== Cell cycle regulator of non-homologous end joining (CYREN) in Homo sapiens ==

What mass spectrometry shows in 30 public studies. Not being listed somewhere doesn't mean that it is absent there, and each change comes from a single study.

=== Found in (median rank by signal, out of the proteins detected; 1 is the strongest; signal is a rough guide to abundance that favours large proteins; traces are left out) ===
- LNCaP cells; #3100 of 8800 (1 study)
- OPM-2 cells; #3200 of 8100 (1 study)
- HEK293T cells; #4400 of 7700 (2 studies, 2700 to 6000)
- A2780 cells; #4300 of 7300 (1 study)
- PC-3 cells; #4800 of 9000 (1 study)
- MD55A3 cells; #5300 of 7700 (1 study)
- T-REx-293 cells; #6100 of 8900 (1 study)
- lymphoma cell lines; #6300 of 9100 (1 study)
- Merkel cell carcinoma xenograft tumor (Homo sapiens with Mus musculus); #7300 of 11000 (1 study)

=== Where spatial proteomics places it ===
- nucleus; U2OS cells
- cytosol; HEK293 cells

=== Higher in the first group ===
- 3 nM carfilzomib (16 h) vs DMSO, in human OPM2 multiple myeloma cells: 1.5x (n=3)

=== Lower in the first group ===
- 100 U interferon-beta vs vehicle at time point 7, in primary human CD4 T cells: 2.3x (n=4)
- 1000 U interferon-beta vs vehicle at time point 7, in primary human CD4 T cells: 1.9x (n=4)
- WEHI-092 (10 µM, 6 h) vs DMSO, in human DLD-1 colorectal cancer cells: 1.9x (n=5)
- WEHI-092 (6 h) vs DMSO, in human DLD-1 colorectal adenocarcinoma cells: 1.9x (n=5)
- menadione vs untreated, in human DU145 prostate cancer cells: 1.8x (n=4)
- doxycycline-induced SPG7 E409Q vs uninduced (DMSO), in human HEK cells with inducible His-tagged SPG7: 1.8x (n=5)
- chronic heat stress 39 °C for 1 day vs 37 °C, wild type, in human HEK293T cells: 1.6x (n=3)
- chronic heat stress 39 °C for 4 days vs 37 °C, wild type, in human HEK293T cells: 1.8x (n=3)
- chronic heat stress 39 °C for 1 day vs 37 °C, Hsp90α knockout, in human HEK293T cells: 2.2x (n=3)
- venetoclax-azacitidine resistant subline vs parental, in human HL-60 acute myeloid leukemia cells: 2.7x (n=4)
- 10 mM FAC with copper vs untreated, in human Huh7 hepatoma cells: 1.8x (n=4)
- day 17 of differentiation vs day 0 iPSCs, in human Ff-I01 iPSCs differentiated into hepatocyte-like cells in 2D culture: 2.5x (n=2)
- 10-fold excess cysteine vs complete medium (24 h), in human K562 cells: 2.1x (n=4)
- 10 nM R1881 vs ethanol vehicle, in human LNCaP cells grown in charcoal-stripped serum medium: 3x (n=3)
- compound T (48 h) vs DMSO, in human LNCaP cells: quantified only in LNCaP DMSO (n=3)
- tamoxifen-resistant (TAMR) vs parental, both serum-starved and unstimulated, in human MCF7 breast cancer cells: quantified only in parental 0 min (n=3)
- E14 (1 µM, 18 h) vs DMSO, in human MM.1S multiple myeloma cells: 5.6x (n=4)
- IFN-γ (24 h) vs no IFN-γ, both with negative control siRNA, in human NCI-H1944 lung adenocarcinoma cells: 1.6x (n=3)
- IFN-γ (48 h) vs no IFN-γ, both with negative control siRNA, in human NCI-H1944 lung adenocarcinoma cells: 2x (n=3)
- compound T (48 h) vs DMSO, in human NCI-H660 cells: quantified only in H660 DMSO (n=3)
- EZH2 inhibitor vs DMSO, in human OCI-Ly8 diffuse large B cell lymphoma cells: 1.7x (n=4)
- PRLX-93936 (500 nM, 10 h) vs DMSO, in human PANC-1 pancreatic cancer cells: 4.2x (n=3)
- RMC-7977 (168 h) vs DMSO, in human PANC-1 pancreatic cancer cells: 1.7x (n=3)
- CDS2 knockout vs control sgRNA, in human SK-MEL-2 melanoma cells: 2.4x (n=4)
- acidic pH 6.4 vs pH 7.4, both in hypoxia, in human SW1222 colorectal cancer cells: quantified only in hypoxia pH 7.4 (n=3)
- 100 mM ethanol for 48 h vs untreated, in human VL-17A cells (HepG2 derivative overexpressing alcohol dehydrogenase and CYP2E1): 1.6x (n=5)

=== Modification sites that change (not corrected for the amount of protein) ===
- S125 phosphorylation (Q9BWK5): 10% serum (10 min) vs untreated, in human ML-1 cells: 17x lower (n=4)